# CG1513-RA (Oxysterol-binding protein), Drosophila melanogaster

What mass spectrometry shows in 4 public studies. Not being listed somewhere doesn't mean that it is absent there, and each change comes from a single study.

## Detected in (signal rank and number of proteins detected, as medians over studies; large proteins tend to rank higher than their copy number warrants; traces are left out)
S2R+ cells: #1300 of 4200 (1 study)
head: #1600 of 5300 (1 study)
testis: #3800 of 5700 (1 study)

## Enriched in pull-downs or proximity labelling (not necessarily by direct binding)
streptavidin pull-downs of biotinylated proteins from flies with pan-neuronal expression of TurboID-Rab2; active TurboID-Rab2 Q65L vs inactive TurboID-Rab2 S20N: 11-fold (n=4)